Title: Pomp, Proteasome maturation protein in Mus musculus

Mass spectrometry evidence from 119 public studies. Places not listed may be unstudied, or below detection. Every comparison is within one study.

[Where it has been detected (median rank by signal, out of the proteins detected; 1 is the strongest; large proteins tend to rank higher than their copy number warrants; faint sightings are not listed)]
* primary myoblasts	no. 1200 of 6000 (1 study)
* mammary xenograft tumor (Homo sapiens with Mus musculus)	no. 1900 of 8100 (1 study)
* small cell lung cancer cells	no. 1800 of 5700 (1 study)
* blood progenitor cells	no. 2500 of 8300 (1 study)
* Hoxb8 progenitor cells	no. 2000 of 4800 (1 study)
* mast cells	no. 2800 of 6600 (1 study)
* colon	no. 3400 of 9400 (2 studies, 3200 to 3500)
* embryonic fibroblasts	no. 2800 of 6500 (4 studies, 1600 to 5400)
* glomerulus	no. 2800 of 6300 (1 study)
* ML-1 cells	no. 3000 of 7000 (1 study)
* BV-2 cells	no. 2800 of 6100 (2 studies, 1900 to 3600)
* embryonic stem cells	no. 2900 of 6400 (11 studies, middle half 1900 to 3800)
* NCU10K cells	no. 2200 of 3600 (1 study)
* Ba/F3 cells	no. 2800 of 5300 (2 studies, 2100 to 3400)
* cytotoxic T cells	no. 3100 of 6600 (1 study)
* hepatocytes	no. 3000 of 5800 (2 studies, 1500 to 4500)
* neural stem cells	no. 3100 of 6000 (2 studies, 650 to 5500)
* hepatoma cells	no. 3700 of 8600 (1 study)
* CD8+ T cells	no. 3400 of 6900 (4 studies, 3000 to 3900)
* macrophages	no. 3000 of 5500 (2 studies, 2500 to 3500)
* liver	no. 3200 of 5900 (15 studies, middle half 2400 to 4100)
* neuroblastoma tumor	no. 3800 of 8200 (2 studies, 3300 to 4200)
* small intestine	no. 3000 of 5200 (1 study)
* bEnd.3 cells	no. 3000 of 5300 (2 studies, 2800 to 3300)
* large intestine	no. 3600 of 7300 (1 study)
* kidney	no. 3400 of 6400 (4 studies, 2000 to 4300)
* lung adenocarcinoma cells	no. 3100 of 5500 (1 study)
* Hepa 1-6 cells	no. 3300 of 6100 (2 studies, 1600 to 5100)
* CD4+ T cells	no. 3300 of 5900 (2 studies, 3000 to 3500)
* embryonic cerebral cortex	no. 3400 of 6200 (2 studies, 2600 to 4100)
* iKras PDAC cells	no. 3100 of 5100 (1 study)
* activated B cells	no. 3800 of 7800 (2 studies, 3200 to 4500)
* cerebellum	no. 3400 of 6000 (1 study)
* muscle stem cells	no. 3700 of 6900 (1 study)
* retinal progenitor cells	no. 3100 of 4700 (1 study)
* subcutaneous white adipose tissue	no. 3400 of 5900 (2 studies, 3000 to 3800)
* B cells	no. 3900 of 7500 (1 study)
* pluripotent stem cells	no. 3800 of 7000 (1 study)
* lung	no. 4200 of 8400 (3 studies, 2200 to 5600)
* gonadal adipose tissue	no. 3700 of 6400 (1 study)
* MutuDC cells	no. 3700 of 6400 (1 study)
* bone marrow-derived macrophages	no. 4200 of 8000 (2 studies, 3600 to 4700)
* AML cells	no. 3500 of 5600 (1 study)
* hippocampus	no. 4000 of 6900 (2 studies, 3900 to 4100)
* peritoneal macrophages	no. 3900 of 6800 (1 study)
* cerebral cortex	no. 4000 of 7000 (1 study)
* spleen	no. 4400 of 8200 (4 studies, 2000 to 5300)
* intestine	no. 4400 of 7800 (2 studies, 3900 to 4900)
* pancreatic epithelial cells	no. 3600 of 5400 (1 study)
* spermatogonia	no. 4200 of 7300 (1 study)
* ovary	no. 4500 of 7900 (1 study)
* pancreatic cancer cells	no. 4300 of 7100 (1 study)
* mini-oocytes	no. 4000 of 6000 (1 study)
* embryo	no. 3900 of 5700 (1 study)
* stomach	no. 4300 of 7100 (1 study)
* NIH-3T3 cells	no. 4300 of 6800 (2 studies, 3800 to 4700)
* head	no. 4000 of 5800 (1 study)
* embryo head	no. 4500 of 7400 (1 study)
* spermatocytes	no. 4600 of 7000 (1 study)
* Th2 cells	no. 4900 of 7200 (1 study)
* brain	no. 5100 of 7400 (1 study)
* testis	no. 6100 of 9600 (2 studies, 5000 to 7100)
* IMG microglial cells	no. 5600 of 8100 (1 study)

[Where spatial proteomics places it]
* cytosol	E14TG2a cells

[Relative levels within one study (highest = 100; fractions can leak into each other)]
* heart 100, liver 24, small intestine 23, large intestine 21, down to lung 7
* fractions of neural stem cells: cytosol 100, whole 55, nucleus 23

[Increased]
* primary B cells from mouse lymph nodes; activated vs naive: quantified only in Activated control (n=3)
* B cells purified from lymph nodes of adult C57BL/6 mice; anti-IgM (40 h) vs naive: quantified only in IgM (n=3)
* B cells purified from lymph nodes of adult C57BL/6 mice; anti-IgM + anti-CD40 (40 h) vs naive: quantified only in IgM + CD40 (n=3)
* B cells purified from lymph nodes of adult C57BL/6 mice; anti-IgM + anti-CD40 + IL-4 (40 h) vs naive: quantified only in IgM + CD40 + IL-4 (n=3)
* B cells purified from lymph nodes of adult C57BL/6 mice; anti-IgM + IL-4 (40 h) vs naive: quantified only in IgM + IL-4 (n=3)
* cytoplasmic fraction of bone marrow cells from INR leukemic mice co-cultured with bone marrow endothelial cells; Compound 27 Elovl1 inhibitor (5 days) vs vehicle: 1.5× (n=3)
* sorted CD45-intermediate B220-intermediate IgM-negative pro- and pre-B cell precursors from bone marrow of mice; leukemia with homozygous mutant IL7R vs control pro/pre-B cells: 2.2× (n=3)
* CD8+ T cells from wild-type mice; CD3/CD28 stimulation for 48 h vs not stimulated, Foxk1 knockout: 3.2× (n=4)
* mouse embryonic stem cells (E14TG2a) differentiated towards epiblast-like cells; 24 h of epiblast-like cell induction vs untreated: 2.1× (n=4)
* mouse embryonic stem cells (E14TG2a) differentiated towards epiblast-like cells; 48 h of epiblast-like cell induction vs untreated: 2× (n=4)
* mouse E14Tg2a embryonic stem cells; epiblast-like stem cells (72 h) vs 2iL ground state: quantified only in EpiLSC (n=3)
* mouse embryonic stem cell-derived gastruloids; 48 h vs 0 h: 2.3× (n=3)
* mouse embryonic stem cell-derived gastruloids; 72 h vs 0 h: 3.6× (n=3)
* mouse embryonic stem cell-derived gastruloids; 96 h vs 0 h: 2.9× (n=3)
* mouse embryonic stem cell-derived gastruloids; 120 h vs 0 h: 1.9× (n=3)
* immortalized mouse macrophages with CRISPR MARCKS knockout; LPS (6 h) vs untreated, in MARCKS knockout cells: 2× (n=3)
* immortalized mouse macrophages with CRISPR MARCKS knockout; LPS (24 h) vs untreated, in MARCKS knockout cells: 1.5× (n=3)
* mouse kidney medullary (KM) cells; ethanol vs untreated, in wild-type cells: 2× (n=3)
* cytoplasmic fraction of livers from 3-month-old C57BL/6 mice; hepatocyte-specific Atg7 knockout vs control: 1.8×
* cytoplasmic fraction of livers from 3-month-old C57BL/6 mice; hepatocyte Atg7 knockout with p62 S351A vs control: 2.1×
* quiescent primary lung fibroblasts from mice, grown to confluence in culture; 32 °C vs 37 °C, both in 350 mOsm/l medium: 1.4× (n=2)
* cultured primary mouse mast cells; IL-4 and IL-33 vs untreated: 1.6× (n=4)
* mouse MBEC4 brain microvascular endothelial cells; GCN2iB vs DMSO, in normal arginine medium: 2.5× (n=3)
* mouse MH22a hepatoma cells; tirapazamine-resistant subline (kept in 5 µM tirapazamine) vs parental line: 3.6× (n=3)
* naive CD4+ T cells purified from spleens of mice; 24 h activation with anti-CD3/CD28 vs resting, young mice: quantified only in young activated (n=3)
* NIH3T3 mouse fibroblast stable clones expressing human Erk1; Erk1 R84S vs wild-type Erk1, day 3: 2× (n=3)
* mouse RAW264.7 macrophage cell line; IFN-γ and LPS (24 h) vs untreated: 3.8× (n=3, technical repeats)
* RAW264.7-Dox-Cas9 mouse macrophage cells with Cas9 induced by doxycycline; Psmb7 knockout vs ROSA control knockout, untreated: 1.8× (n=3)
* RAW264.7-Dox-Cas9 mouse macrophage cells with Cas9 induced by doxycycline; Psmb7 knockout vs ROSA control knockout, both stimulated with LPS: 1.8× (n=3)
* right ventricle of mice; Pkp2 conditional knockout vs control: 1.6× (n=5)
* sorted male germ cells from mouse testis; zygotene vs leptotene spermatocytes: 1.7× (n=3)
* sorted male germ cells from mouse testis; early pachytene vs zygotene spermatocytes: 1.8× (n=3)
* in vitro-expanded IL-17-producing γδ T cells from mouse lymph nodes; IL-1β and IL-23 (psoriatic) vs IL-7 alone (homeostatic): 1.6× (n=12)

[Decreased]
* primary B cells from mouse lymph nodes; MYCi361 vs untreated, both activated: 1.7× (n=3)
* mouse Ba/F3 cells expressing FLT3-ITD with the insertion in the juxtamembrane domain; quizartinib (24 h) vs untreated: 2.8× (n=4)
* mouse Ba/F3 cells expressing FLT3-ITD with the insertion in the tyrosine kinase domain; quizartinib (24 h) vs untreated: 2× (n=4)
* brain of C57BL/6J mice; 4 weeks vs 1 week of age: 2.3× (n=9)
* EpCAM+ colonic epithelial cells sorted from distal colon of C57BL/6 mice; wild-type C. rodentium-attached cells (6 dpi) vs uninfected: 1.8× (n=3)
* EpCAM+ colonic epithelial cells sorted from distal colon of C57BL/6 mice; CRM12 C. rodentium-attached cells (6 dpi) vs uninfected: 1.8× (n=3)
* EpCAM+ colonic epithelial cells sorted from distal colon of C57BL/6 mice; C. rodentium-attached vs non-attached cells, CRM12 infection at 6 dpi: 1.5× (n=3)
* in vitro activated cytotoxic T lymphocytes from mouse, maintained in IL-2; cycloheximide vs none, during 4.5 h anti-CD3 restimulation, wild type: 1.5× (n=4)
* mouse cytotoxic T lymphocytes (CD8+ effector T cells) expanded in culture; doxycycline (4.5 h) vs untreated, both restimulated with anti-CD3: 1.6× (n=4)
* mouse embryonic fibroblasts with wild-type eIF2α (S/S); 200 nM halofuginone (5 h) vs untreated, in eIF2α S/S cells: 1.5× (n=2)
* mouse embryonic fibroblasts with non-phosphorylatable eIF2α (S51A, A/A); 200 nM halofuginone (5 h) vs untreated, in eIF2α A/A cells: 1.5× (n=2)
* mouse embryonic fibroblasts; 1.5 mM IMT (48 h) vs untreated control: 1.8× (n=4)
* 46C mouse embryonic stem cells; 2i + LIF medium vs serum + LIF medium: 1.9× (n=2)
* mouse MBEC4 brain microvascular endothelial cells; low arginine vs normal arginine medium, both with GCN2iB: 2.1× (n=3)
* spleen of C57BL/6J mice; 4 weeks vs 1 week of age: 1.7× (n=10)
* spleen of C57BL/6J mice; 8 weeks vs 4 weeks of age: 1.9× (n=10)

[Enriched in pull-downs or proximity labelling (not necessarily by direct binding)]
* biotin-phenol proximity-labeled streptavidin pull-downs from AAV-infected primary mouse cortical neurons; APEX2-CDK3 proximity labeling vs control AAV: quantified only in APEX2-CDK3 (n=3)
* pull-downs with avidin beads from mouse liver lysate; RACK2 pull-down vs beads without RACK2: 16× (n=2)

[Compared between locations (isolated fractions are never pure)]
* mouse neural stem cells; nucleus vs cytosol: 3.9× lower (n=4)